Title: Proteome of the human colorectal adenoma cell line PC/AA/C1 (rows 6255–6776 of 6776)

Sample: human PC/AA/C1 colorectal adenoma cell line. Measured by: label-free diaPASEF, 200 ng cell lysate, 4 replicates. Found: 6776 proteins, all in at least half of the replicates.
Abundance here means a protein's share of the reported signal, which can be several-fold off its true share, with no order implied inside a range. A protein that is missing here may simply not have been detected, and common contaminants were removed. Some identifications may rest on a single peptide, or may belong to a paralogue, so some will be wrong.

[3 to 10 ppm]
- AAMP (Angio-associated migratory cell protein)
- ABCB11 (Bile salt export pump)
- ACBD4 (Acyl-CoA-binding domain-containing protein 4)
- ACVR1B (Activin receptor type-1B)
- AFAP1 (Actin filament-associated protein 1)
- AKNA (Microtubule organization protein AKNA)
- ALDH1A3 (Retinaldehyde dehydrogenase 3)
- AMOTL1 (Angiomotin-like protein 1)
- AP5Z1 (AP-5 complex subunit zeta-1)
- ARIH2 (E3 ubiquitin-protein ligase ARIH2)
- ASB6 (Ankyrin repeat and SOCS box protein 6)
- B4GALT7 (Beta-1,4-galactosyltransferase 7)
- BRCA1 (Breast cancer type 1 susceptibility protein)
- BRCC3 (Lys-63-specific deubiquitinase BRCC36)
- C1GALT1C1 (C1GALT1-specific chaperone 1)
- C22orf39 (Synaptic plasticity regulator PANTS)
- C3orf38 (Uncharacterized protein C3orf38)
- CASKIN2 (Caskin-2)
- CDCA2 (Cell division cycle-associated protein 2)
- CDS1 (Phosphatidate cytidylyltransferase 1)
- CFAP47 (Cilia- and flagella-associated protein 47)
- CHD1L (Chromodomain-helicase-DNA-binding protein 1-like)
- CHPF2 (Chondroitin sulfate glucuronyltransferase)
- CHST12 (Carbohydrate sulfotransferase 12)
- CITED2 (Cbp/p300-interacting transactivator 2)
- COX18 (Cytochrome c oxidase assembly protein COX18, mitochondrial)
- DAZAP2 (DAZ-associated protein 2)
- DCK (Deoxycytidine kinase)
- DDX20 (Probable ATP-dependent RNA helicase DDX20)
- DDX49 (Probable ATP-dependent RNA helicase DDX49)
- DDX59 (Probable ATP-dependent RNA helicase DDX59)
- DENND4A (C-myc promoter-binding protein)
- DIPK1A (Divergent protein kinase domain 1A)
- DNAL1 (Dynein axonemal light chain 1)
- DTX2 (Probable E3 ubiquitin-protein ligase DTX2)
- EEF2K (Eukaryotic elongation factor 2 kinase)
- ELAC2 (Zinc phosphodiesterase ELAC protein 2)
- EP400P1 (Putative EP400-like protein)
- ERI1 (3'-5' exoribonuclease 1)
- EYA3 (Protein phosphatase EYA3)
- FECH (Ferrochelatase, mitochondrial)
- FHIP2A (FHF complex subunit HOOK interacting protein 2A)
- FRYL (Protein furry homolog-like)
- GANC (Neutral alpha-glucosidase C)
- GDPGP1 (GDP-D-glucose phosphorylase 1)
- GK5 (Glycerol kinase 5)
- GNAO1 (Guanine nucleotide-binding protein G(o) subunit alpha)
- HDAC4 (Histone deacetylase 4)
- IGFBP6 (Insulin-like growth factor-binding protein 6)
- ING3 (Inhibitor of growth protein 3)
- KIFC1 (Kinesin-like protein KIFC1)
- KRIT1 (Krev interaction trapped protein 1)
- KTI12 (Protein KTI12 homolog)
- L3MBTL1 (L3MBTL histone methyl-lysine binding protein 1)
- LRRC19 (Leucine-rich repeat-containing protein 19)
- MINDY3 (Ubiquitin carboxyl-terminal hydrolase MINDY-3)
- MREG (Melanoregulin)
- MYBBP1A (Myb-binding protein 1A)
- MYH1 (Myosin-1)
- MYO19 (Unconventional myosin-XIX)
- MYPN (Myopalladin)
- NEK9 (Serine/threonine-protein kinase Nek9)
- NLE1 (Notchless protein homolog 1)
- NMRAL1 (NmrA-like family domain-containing protein 1)
- NOA1 (Nitric oxide-associated protein 1)
- NOXA1 (NADPH oxidase activator 1)
- NUB1 (NEDD8 ultimate buster 1)
- OGFRL1 (Opioid growth factor receptor-like protein 1)
- OIP5 (Protein Mis18-beta)
- OSBPL11/OSBPL10 (Oxysterol-binding protein-related protein 11)
- PAIP2 (Polyadenylate-binding protein-interacting protein 2)
- PAXIP1 (PAX-interacting protein 1)
- PBX1 (Pre-B-cell leukemia transcription factor 1)
- PDLIM3 (PDZ and LIM domain protein 3)
- PELP1 (Proline-, glutamic acid- and leucine-rich protein 1)
- PINX1 (PIN2/TERF1-interacting telomerase inhibitor 1)
- PITX1/PITX2 (Pituitary homeobox 1)
- PLEKHG1 (Pleckstrin homology domain-containing family G member 1)
- PLLP (Plasmolipin)
- PPIL2 (RING-type E3 ubiquitin-protein ligase PPIL2)
- PPP1R35 (Protein phosphatase 1 regulatory subunit 35)
- PRIM2 (DNA primase large subunit)
- PSMC3IP (Homologous-pairing protein 2 homolog)
- RASAL2 (Ras GTPase-activating protein nGAP)
- RASSF3 (Ras association domain-containing protein 3)
- RBM34 (RNA-binding protein 34)
- RHOU (Rho-related GTP-binding protein RhoU)
- RMDN2 (Regulator of microtubule dynamics protein 2)
- RNF168 (E3 ubiquitin-protein ligase RNF168)
- ROR2 (Tyrosine-protein kinase transmembrane receptor ROR2)
- RRP36 (Ribosomal RNA processing protein 36 homolog)
- RYBP (RING1 and YY1-binding protein)
- SAC3D1 (SAC3 domain-containing protein 1)
- SCGB1D2 (Secretoglobin family 1D member 2)
- SERPINA10 (Protein Z-dependent protease inhibitor)
- SERPINF1 (Pigment epithelium-derived factor)
- SH2D4A (SH2 domain-containing protein 4A)
- SMAD1/SMAD5 (Mothers against decapentaplegic homolog 1)
- SPATS2L (SPATS2-like protein)
- STARD5 (StAR-related lipid transfer protein 5)
- TAGLN3 (Transgelin-3)
- TBC1D20 (TBC1 domain family member 20)
- TCTN3 (Tectonic-3)
- TEPSIN (AP-4 complex accessory subunit Tepsin)
- TMEM219 (Insulin-like growth factor-binding protein 3 receptor)
- TMEM41A (Transmembrane protein 41A)
- TMEM44 (Transmembrane protein 44)
- TNPO2 (Transportin-2)
- TNPO3 (Transportin-3)
- TPRG1L (Tumor protein p63-regulated gene 1-like protein)
- TRIM8 (E3 ubiquitin-protein ligase TRIM8)
- TRIO (Triple functional domain protein)
- TRIT1 (tRNA dimethylallyltransferase)
- TYW1 (S-adenosyl-L-methionine-dependent tRNA 4-demethylwyosine synthase TYW1)
- UAP1L1 (UDP-N-acetylhexosamine pyrophosphorylase-like protein 1)
- UBALD2 (UBA-like domain-containing protein 2)
- UBP1 (Upstream-binding protein 1)
- UBR3 (E3 ubiquitin-protein ligase UBR3)
- VIPAS39 (Spermatogenesis-defective protein 39 homolog)
- VPS50 (Syndetin)
- ZCCHC2 (Zinc finger CCHC domain-containing protein 2)
- ZCCHC3 (Zinc finger CCHC domain-containing protein 3)
- ZMIZ2 (Zinc finger MIZ domain-containing protein 2)
- ZNF250 (Zinc finger protein 250)
- ZNF286A (Zinc finger protein 286A)
- ZNF83 (Alternative protein ZNF83)

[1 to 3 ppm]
- AAR2 (Protein AAR2 homolog)
- AASDHPPT (L-aminoadipate-semialdehyde dehydrogenase-phosphopantetheinyl transferase)
- AATK (Serine/threonine-protein kinase LMTK1)
- ABCA7 (Phospholipid-transporting ATPase ABCA7)
- ABL1 (Tyrosine-protein kinase ABL1)
- ACACA (Acetyl-CoA carboxylase 1)
- ACSF3 (Malonate--CoA ligase ACSF3, mitochondrial)
- ADGRA3 (Adhesion G protein-coupled receptor A3)
- AFAP1L2 (Actin filament-associated protein 1-like 2)
- AFG2B (ATPase family gene 2 protein homolog B)
- AGAP1 (Arf-GAP with GTPase, ANK repeat and PH domain-containing protein 1)
- AKAP17A (A-kinase anchor protein 17A)
- ANAPC5 (Anaphase-promoting complex subunit 5)
- ANKRD26 (Ankyrin repeat domain-containing protein 26)
- AP1S2 (AP-1 complex subunit sigma-2)
- AP4S1 (AP-4 complex subunit sigma-1)
- AP5M1 (AP-5 complex subunit mu-1)
- AQR (RNA helicase aquarius)
- ARHGAP9 (Rho GTPase-activating protein 9)
- ARHGEF10L (Rho guanine nucleotide exchange factor 10-like protein)
- ARMC8 (Armadillo repeat-containing protein 8)
- ARMH3 (Armadillo-like helical domain-containing protein 3)
- ARRB1 (Beta-arrestin-1)
- ASF1A (Histone chaperone ASF1A)
- ATG13 (Autophagy-related protein 13)
- ATG16L1 (Autophagy-related protein 16-1)
- ATG4B (Cysteine protease ATG4B)
- ATP2B2 (Plasma membrane calcium-transporting ATPase 2)
- ATP6V0A2 (V-type proton ATPase 116 kDa subunit a 2)
- ATP8A1 (Phospholipid-transporting ATPase IA)
- AURKB (Aurora kinase B)
- BAHD1 (Bromo adjacent homology domain-containing 1 protein)
- BAIAP2L2 (BAR/IMD domain-containing adapter protein 2-like 2)
- BCKDK (Branched-chain alpha-ketoacid dehydrogenase kinase)
- BDP1 (Transcription factor TFIIIB component B'' homolog)
- BICRAL (BRD4-interacting chromatin-remodeling complex-associated protein-like)
- BLVRA (Biliverdin reductase A)
- BMS1 (Ribosome biogenesis protein BMS1 homolog)
- BNIP5 (Protein BNIP5)
- BRF1 (Transcription factor IIIB 90 kDa subunit)
- BRMS1L (Breast cancer metastasis-suppressor 1-like protein)
- C4A (Complement C4-A)
- C8orf33 (UPF0488 protein C8orf33)
- CAMK1 (Calcium/calmodulin-dependent protein kinase type 1)
- CAMKK2 (Calcium/calmodulin-dependent protein kinase kinase 2)
- CASP4 (Caspase-4)
- CAVIN1 (Caveolae-associated protein 1)
- CBS (Cystathionine beta-synthase)
- CCDC187 (Coiled-coil domain-containing protein 187)
- CCDC28B (Coiled-coil domain-containing protein 28B)
- CCNA2 (Cyclin-A2)
- CCNT1 (Cyclin-T1)
- CDC16 (Cell division cycle protein 16 homolog)
- CDC20 (Cell division cycle protein 20 homolog)
- CDC25C (M-phase inducer phosphatase 3)
- CDK13 (Cyclin-dependent kinase 13)
- CDK5RAP1 (Mitochondrial tRNA methylthiotransferase CDK5RAP1)
- CDK6 (Cyclin-dependent kinase 6)
- CDK7 (Cyclin-dependent kinase 7)
- CEBPA (CCAAT/enhancer-binding protein alpha)
- CFTR (Cystic fibrosis transmembrane conductance regulator)
- CLASP1 (CLIP-associating protein 1)
- CLDN2 (Claudin-2)
- CLDN4 (Claudin-4)
- CNEP1R1 (Nuclear envelope phosphatase-regulatory subunit 1)
- CNTRL (Centriolin)
- CPEB4 (Cytoplasmic polyadenylation element-binding protein 4)
- CSF1 (Macrophage colony-stimulating factor 1)
- CSPG4 (Chondroitin sulfate proteoglycan 4)
- CSTF3 (Cleavage stimulation factor subunit 3)
- CWF19L1 (CWF19-like protein 1)
- CYB561D2 (Transmembrane reductase CYB561D2)
- CYBA (Cytochrome b-245 light chain)
- DAPK3 (Death-associated protein kinase 3)
- DENND11 (DENN domain-containing protein 11)
- DGLUCY (D-glutamate cyclase, mitochondrial)
- DHRS2 (Dehydrogenase/reductase SDR family member 2, mitochondrial)
- DMBT1 (Scavenger receptor cysteine-rich domain-containing protein DMBT1)
- DNAJC30 (DnaJ homolog subfamily C member 30, mitochondrial)
- DNMBP (Dynamin-binding protein)
- DPP8 (Dipeptidyl peptidase 8)
- DUS1L (tRNA-dihydrouridine(16/17) synthase [NAD(P)(+)]-like)
- EIF2AK3 (Eukaryotic translation initiation factor 2-alpha kinase 3)
- ELAPOR1 (Endosome/lysosome-associated apoptosis and autophagy regulator 1)
- ENTPD6 (Ectonucleoside triphosphate diphosphohydrolase 6)
- ERO1B (ERO1-like protein beta)
- ESRRB/ESRRA (Steroid hormone receptor ERR2)
- ETV4 (ETS translocation variant 4)
- FADS1 (Acyl-CoA (8-3)-desaturase)
- FAM110A (Protein FAM110A)
- FAM118A (Protein FAM118A)
- FAM13A (Protein FAM13A)
- FAM193A (Protein FAM193A)
- FAM83D (Protein FAM83D)
- FBH1 (F-box DNA helicase 1)
- FCGBP (IgGFc-binding protein)
- FGFR4 (Fibroblast growth factor receptor 4)
- FMNL2 (Formin-like protein 2)
- FN3KRP (Ketosamine-3-kinase)
- FOS (Protein c-Fos)
- FRG1 (Protein FRG1)
- GADD45A (Growth arrest and DNA damage-inducible protein GADD45 alpha)
- GALR3 (Galanin receptor type 3)
- GAS6 (Growth arrest-specific protein 6)
- GCAT (2-amino-3-ketobutyrate coenzyme A ligase, mitochondrial)
- GDAP1 (Ganglioside-induced differentiation-associated protein 1)
- GNB1L (Guanine nucleotide-binding protein subunit beta-like protein 1)
- GNE (Bifunctional UDP-N-acetylglucosamine 2-epimerase/N-acetylmannosamine kinase)
- GNG2 (Guanine nucleotide-binding protein G(I)/G(S)/G(O) subunit gamma-2)
- GPAA1 (GPI-anchor transamidase component GPAA1)
- GRB7 (Growth factor receptor-bound protein 7)
- GSK3A (Glycogen synthase kinase-3 alpha)
- GTF3C4 (General transcription factor 3C polypeptide 4)
- HECTD1 (E3 ubiquitin-protein ligase HECTD1)
- HMGN3 (High mobility group nucleosome-binding domain-containing protein 3)
- HOMEZ (Homeobox and leucine zipper protein Homez)
- HS3ST3B1 (Heparan sulfate glucosamine 3-O-sulfotransferase 3B1)
- HSH2D (Hematopoietic SH2 domain-containing protein)
- HYAL2 (Hyaluronidase-2)
- HYCC2 (Hyccin 2)
- IFI16 (Gamma-interferon-inducible protein 16)
- INPP5K (Inositol polyphosphate 5-phosphatase K)
- INTS4 (Integrator complex subunit 4)
- IP6K1 (Inositol hexakisphosphate kinase 1)
- ITSN1 (Intersectin-1)
- JCHAIN (Immunoglobulin J chain)
- KANSL1 (KAT8 regulatory NSL complex subunit 1)
- KAT2A (Histone acetyltransferase KAT2A)
- KATNBL1 (KATNB1-like protein 1)
- KIF15 (Kinesin-like protein KIF15)
- KIF3B (Kinesin-like protein KIF3B)
- LATS1 (Serine/threonine-protein kinase LATS1)
- LENG9 (Leukocyte receptor cluster member 9)
- LFNG (Beta-1,3-N-acetylglucosaminyltransferase lunatic fringe)
- LIMK2 (LIM domain kinase 2)
- LMCD1 (LIM and cysteine-rich domains protein 1)
- LPCAT3 (Lysophospholipid acyltransferase 5)
- LPGAT1 (Acyl-CoA:lysophosphatidylglycerol acyltransferase 1)
- LPO (Lactoperoxidase)
- LRFN3 (Leucine-rich repeat and fibronectin type-III domain-containing protein 3)
- LRIG1 (Leucine-rich repeats and immunoglobulin-like domains protein 1)
- LRIG3 (Leucine-rich repeats and immunoglobulin-like domains protein 3)
- LTO1 (Protein LTO1 homolog)
- MAFF (Transcription factor MafF)
- MAP2K4 (Dual specificity mitogen-activated protein kinase kinase 4)
- MAP3K4 (Mitogen-activated protein kinase kinase kinase 4)
- MAP3K7 (Mitogen-activated protein kinase kinase kinase 7)
- MARK3 (MAP/microtubule affinity-regulating kinase 3)
- MASTL (Serine/threonine-protein kinase greatwall)
- MBNL3 (Muscleblind-like protein 3)
- MCAM (Cell surface glycoprotein MUC18)
- MCTP2 (Multiple C2 and transmembrane domain-containing protein 2)
- MED24 (Mediator of RNA polymerase II transcription subunit 24)
- MLST8 (Target of rapamycin complex subunit LST8)
- MON1B (Vacuolar fusion protein MON1 homolog B)
- MORF4L1 (Mortality factor 4-like protein 1)
- MORN2 (MORN repeat-containing protein 2)
- MOSPD1 (Motile sperm domain-containing protein 1)
- MPG (DNA-3-methyladenine glycosylase)
- MPND (MPN domain-containing protein)
- MPP1 (55 kDa erythrocyte membrane protein)
- MRI1 (Methylthioribose-1-phosphate isomerase)
- MTMR11 (Myotubularin-related protein 11)
- MTMR2 (Phosphatidylinositol-3,5-bisphosphate 3-phosphatase MTMR2)
- MTRF1 (Peptide chain release factor 1, mitochondrial)
- MTRF1L (Peptide chain release factor 1-like, mitochondrial)
- MUC3A (Mucin-3A)
- MYCBP2 (E3 ubiquitin-protein ligase MYCBP2)
- MYD88 (Myeloid differentiation primary response protein MyD88)
- NARF (Nuclear prelamin A recognition factor)
- NAT10 (RNA cytidine acetyltransferase)
- NBAS (NBAS subunit of NRZ tethering complex)
- NCAPH2 (Condensin-2 complex subunit H2)
- NCK2 (Cytoplasmic protein NCK2)
- NCOA1 (Nuclear receptor coactivator 1)
- NDST1 (Bifunctional heparan sulfate N-deacetylase/N-sulfotransferase 1)
- NFE2L2 (Nuclear factor erythroid 2-related factor 2)
- NFIC (Nuclear factor 1 C-type)
- NIBAN1 (Protein Niban 1)
- NIP7 (60S ribosome subunit biogenesis protein NIP7 homolog)
- NOL10 (Nucleolar protein 10)
- NOSTRIN (Nostrin)
- NRIP1 (Nuclear receptor-interacting protein 1)
- NUDT7 (Peroxisomal coenzyme A diphosphatase NUDT7)
- NUP205 (Nuclear pore complex protein Nup205)
- OGDHL (2-oxoglutarate dehydrogenase-like, mitochondrial)
- ORC4 (Origin recognition complex subunit 4)
- OSGEPL1 (tRNA N6-adenosine threonylcarbamoyltransferase, mitochondrial)
- OXNAD1 (Oxidoreductase NAD-binding domain-containing protein 1)
- PAPSS2 (Bifunctional 3'-phosphoadenosine 5'-phosphosulfate synthase 2)
- PARD3B (Partitioning defective 3 homolog B)
- PARG (Poly(ADP-ribose) glycohydrolase)
- PAX6 (Paired box protein Pax-6)
- PC (Pyruvate carboxylase, mitochondrial)
- PDE6D (Retinal rod rhodopsin-sensitive cGMP 3',5'-cyclic phosphodiesterase subunit delta)
- PHLDB1 (Pleckstrin homology-like domain family B member 1)
- PI4K2B (Phosphatidylinositol 4-kinase type 2-beta)
- PIAS1/PIAS2 (E3 SUMO-protein ligase PIAS1)
- PIGN (GPI ethanolamine phosphate transferase 1)
- PIGR (Polymeric immunoglobulin receptor)
- PIK3R2 (Phosphatidylinositol 3-kinase regulatory subunit beta)
- PJA2 (E3 ubiquitin-protein ligase Praja-2)
- PKN1 (Serine/threonine-protein kinase N1)
- PLAAT3 (Phospholipase A and acyltransferase 3)
- PLCD1 (1-phosphatidylinositol 4,5-bisphosphate phosphodiesterase delta-1)
- PLEK2 (Pleckstrin-2)
- PNO1 (RNA-binding protein PNO1)
- POLD3 (DNA polymerase delta subunit 3)
- POLR3E (DNA-directed RNA polymerase III subunit RPC5)
- PPIP5K2 (Inositol hexakisphosphate and diphosphoinositol-pentakisphosphate kinase 2)
- PPP1R14C (Protein phosphatase 1 regulatory subunit 14C)
- PPP1R14D (Protein phosphatase 1 regulatory subunit 14D)
- PPP4R3A (Serine/threonine-protein phosphatase 4 regulatory subunit 3A)
- PRKACA (cAMP-dependent protein kinase catalytic subunit alpha)
- PRMT3 (Protein arginine N-methyltransferase 3)
- PRR23E (Proline-rich protein 23E)
- PRRC2B
- PRXL2B (Prostamide/prostaglandin F synthase)
- PSD3 (PH and SEC7 domain-containing protein 3)
- PSRC1 (Proline/serine-rich coiled-coil protein 1)
- PTPMT1 (Phosphatidylglycerophosphatase and protein-tyrosine phosphatase 1)
- PTPRB (Receptor-type tyrosine-protein phosphatase beta)
- PTTG1 (Securin)
- PXMP2 (Peroxisomal membrane protein 2)
- QSER1 (Glutamine and serine-rich protein 1)
- R3HCC1L (Coiled-coil domain-containing protein R3HCC1L)
- RAB11FIP2 (Rab11 family-interacting protein 2)
- RAB19 (Ras-related protein Rab-19)
- RAD51C (DNA repair protein RAD51 homolog 3)
- RBBP6 (E3 ubiquitin-protein ligase RBBP6)
- RBM23 (Probable RNA-binding protein 23)
- RFC1 (Replication factor C subunit 1)
- RFT1 (Man(5)GlcNAc(2)-PP-dolichol translocation protein RFT1)
- RHBDD2 (Rhomboid domain-containing protein 2)
- RINL (Ras and Rab interactor-like protein)
- RIOK2 (Serine/threonine-protein kinase RIO2)
- RIPK1 (Receptor-interacting serine/threonine-protein kinase 1)
- RMC1 (Regulator of MON1-CCZ1 complex)
- ROBO2 (Roundabout homolog 2)
- RPL7L1 (Ribosomal protein uL30-like)
- RPP40 (Ribonuclease P protein subunit p40)
- RRAGC/RRAGD (Ras-related GTP-binding protein C)
- RSBN1 (Lysine-specific demethylase 9)
- RUFY2 (RUN and FYVE domain-containing protein 2)
- SAMD4B (Protein Smaug homolog 2)
- SCFD2 (Sec1 family domain-containing protein 2)
- SEC24A (Protein transport protein Sec24A)
- SEC24D (Protein transport protein Sec24D)
- SERPINB8 (Serpin B8)
- SETD2 (Histone-lysine N-methyltransferase SETD2)
- SGMS2 (Phosphatidylcholine:ceramide cholinephosphotransferase 2)
- SH3RF1 (E3 ubiquitin-protein ligase SH3RF1)
- SHLD1 (Shieldin complex subunit 1)
- SHPK (Sedoheptulokinase)
- SIDT2 (SID1 transmembrane family member 2)
- SIPA1L2 (Signal-induced proliferation-associated 1-like protein 2)
- SIX1 (Homeobox protein SIX1)
- SKA1 (SKA complex subunit 1)
- SKIL (Ski-like protein)
- SLC12A8 (Solute carrier family 12 member 8)
- SLC1A3 (Excitatory amino acid transporter 1)
- SLC25A19 (Mitochondrial thiamine pyrophosphate carrier)
- SLC25A40 (Mitochondrial glutathione transporter SLC25A40)
- SLC26A2 (Sulfate transporter)
- SLC2A13 (Proton myo-inositol cotransporter)
- SLC35F2 (Solute carrier family 35 member F2)
- SLC36A1 (Proton-coupled amino acid transporter 1)
- SLC38A9 (Neutral amino acid transporter 9)
- SLC3A1 (Amino acid transporter heavy chain SLC3A1)
- SMARCD1 (SWI/SNF-related matrix-associated actin-dependent regulator of chromatin subfamily D member 1)
- SNCG (Gamma-synuclein)
- SNRNP48 (U11/U12 small nuclear ribonucleoprotein 48 kDa protein)
- SNX14 (Sorting nexin-14)
- SNX8 (Sorting nexin-8)
- SPATS2 (Spermatogenesis-associated serine-rich protein 2)
- SPHK2 (Sphingosine kinase 2)
- ST6GALNAC1 (Alpha-N-acetylgalactosaminide alpha-2,6-sialyltransferase 1)
- STYK1 (Tyrosine-protein kinase STYK1)
- SUSD1 (Sushi domain-containing protein 1)
- SYK (Tyrosine-protein kinase SYK)
- TAFAZZIN (Tafazzin)
- TAMM41 (Phosphatidate cytidylyltransferase, mitochondrial)
- TAOK2 (Serine/threonine-protein kinase TAO2)
- TBC1D2 (TBC1 domain family member 2A)
- TBC1D23 (TBC1 domain family member 23)
- TBCD (Tubulin-specific chaperone D)
- TBXAS1 (Thromboxane-A synthase)
- TEX2 (Testis-expressed protein 2)
- TFDP3 (Transcription factor Dp family member 3)
- THOC5 (THO complex subunit 5)
- TIMM17A (Mitochondrial import inner membrane translocase subunit Tim17-A)
- TIRAP (Toll/interleukin-1 receptor domain-containing adapter protein)
- TLK2 (Serine/threonine-protein kinase tousled-like 2)
- TMBIM6 (Bax inhibitor 1)
- TMEM141 (Transmembrane protein 141)
- TMEM164 (Transmembrane protein 164)
- TNFRSF11A (Tumor necrosis factor receptor superfamily member 11A)
- TNFRSF14 (Tumor necrosis factor receptor superfamily member 14)
- TOGARAM2 (TOG array regulator of axonemal microtubules 2)
- TOMM7 (Mitochondrial import receptor subunit TOM7 homolog)
- TRAM1 (Translocating chain-associated membrane protein 1)
- TRAPPC10 (Trafficking protein particle complex subunit 10)
- TRAPPC5 (Trafficking protein particle complex subunit 5)
- TRERF1 (Transcriptional-regulating factor 1)
- TRIM15 (E3 ubiquitin-protein ligase TRIM15)
- TRIM4 (E3 ubiquitin-protein ligase TRIM4)
- TRIM7 (E3 ubiquitin-protein ligase TRIM7)
- TRMU (Mitochondrial tRNA-specific 2-thiouridylase 1)
- TRPT1 (tRNA 2'-phosphotransferase 1)
- TRRAP (Transformation/transcription domain-associated protein)
- TSC1 (Hamartin)
- TSPAN7 (Tetraspanin-7)
- TTC4 (Tetratricopeptide repeat protein 4)
- TTC5 (Tetratricopeptide repeat protein 5)
- UBR5 (E3 ubiquitin-protein ligase UBR5)
- URB1 (Nucleolar pre-ribosomal-associated protein 1)
- USP16 (Ubiquitin carboxyl-terminal hydrolase 16)
- USP24 (Ubiquitin carboxyl-terminal hydrolase 24)
- USP48 (Ubiquitin carboxyl-terminal hydrolase 48)
- VASN (Vasorin)
- VPS33A (Vacuolar protein sorting-associated protein 33A)
- VPS33B (Vacuolar protein sorting-associated protein 33B)
- VPS39 (Vam6/Vps39-like protein)
- VPS54 (Vacuolar protein sorting-associated protein 54)
- VWA1 (von Willebrand factor A domain-containing protein 1)
- WDR37 (WD repeat-containing protein 37)
- WDR89 (WD repeat-containing protein 89)
- WFDC2 (WAP four-disulfide core domain protein 2)
- XPC (DNA repair protein complementing XP-C cells)
- XRN1 (5'-3' exoribonuclease 1)
- XYLB (Xylulose kinase)
- XYLT1 (Xylosyltransferase 1)
- YEATS4 (YEATS domain-containing protein 4)
- ZBTB2 (Zinc finger and BTB domain-containing protein 2)
- ZDHHC12 (Palmitoyltransferase ZDHHC12)
- ZFP91 (E3 ubiquitin-protein ligase ZFP91)
- ZNF264 (Zinc finger protein 264)
- ZNF3 (Zinc finger protein 3)
- ZNF513 (Zinc finger protein 513)
- ZNF7 (Zinc finger protein 7)
- ZNF74 (Zinc finger protein 74)
- ZNF766 (Zinc finger protein 766)
- ZSCAN21 (Zinc finger and SCAN domain-containing protein 21)

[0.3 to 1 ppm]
- ADAM22 (Disintegrin and metalloproteinase domain-containing protein 22)
- AKR1C2 (Aldo-keto reductase family 1 member C2)
- ANGPTL4 (Angiopoietin-related protein 4)
- ATP2C2 (Calcium-transporting ATPase type 2C member 2)
- CLEC3B (Tetranectin)
- CNNM2 (Metal transporter CNNM2)
- COPS9 (COP9 signalosome complex subunit 9)
- CTCF (Transcriptional repressor CTCF)
- CUL2 (Cullin-2)
- CYB5R4 (Cytochrome b5 reductase 4)
- CYFIP2 (Cytoplasmic FMR1-interacting protein 2)
- DDX3Y (ATP-dependent RNA helicase DDX3Y)
- DNAI4 (Dynein axonemal intermediate chain 4)
- EFNA2 (Ephrin-A2)
- EID1 (EP300-interacting inhibitor of differentiation 1)
- ELP1 (Elongator complex protein 1)
- FAM110C (Protein FAM110C)
- FCAR (Fc alpha receptor)
- FSTL1 (Follistatin-related protein 1)
- GNG7 (Guanine nucleotide-binding protein G(I)/G(S)/G(O) subunit gamma-7)
- GPD1 (Glycerol-3-phosphate dehydrogenase [NAD(+)], cytoplasmic)
- GPSM2 (G-protein-signaling modulator 2)
- KDM4B (Lysine-specific demethylase 4B)
- KNL1 (Outer kinetochore KNL1 complex subunit KNL1)
- KRBOX4 (KRAB domain-containing protein 4)
- LIN9 (Protein lin-9 homolog)
- MACIR (Macrophage immunometabolism regulator)
- MAP3K20 (Mitogen-activated protein kinase kinase kinase 20)
- MED12 (Mediator of RNA polymerase II transcription subunit 12)
- MITF (Microphthalmia-associated transcription factor)
- MTF1 (Metal regulatory transcription factor 1)
- NLRP7 (NACHT, LRR and PYD domains-containing protein 7)
- NOX1 (NADPH oxidase 1)
- PBLD (Phenazine biosynthesis-like domain-containing protein)
- PMS2CL (Protein PMS2CL)
- PRORP (Mitochondrial ribonuclease P catalytic subunit)
- RASEF (Ras and EF-hand domain-containing protein)
- RNGTT (mRNA-capping enzyme)
- SERPINA12 (Serpin A12)
- SHROOM1 (Protein Shroom1)
- SLC1A1 (Excitatory amino acid transporter 3)
- SLC41A3 (Solute carrier family 41 member 3)
- ST7 (Suppressor of tumorigenicity 7 protein)
- TBC1D22A (TBC1 domain family member 22A)
- TRIM47 (Tripartite motif containing 47)
- TRMT11 (tRNA (guanine(10)-N(2))-methyltransferase TRMT11)
- YJU2B (Probable splicing factor YJU2B)
- ZFP64 (Zinc finger protein 64)
- ZKSCAN4 (Zinc finger protein with KRAB and SCAN domains 4)
- ZNF330 (Zinc finger protein 330)

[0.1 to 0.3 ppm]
- MFN1 (Mitofusin-1)
- RGPD1/RGPD2 (RANBP2-like and GRIP domain-containing protein 1)
- TEX10 (Testis-expressed protein 10)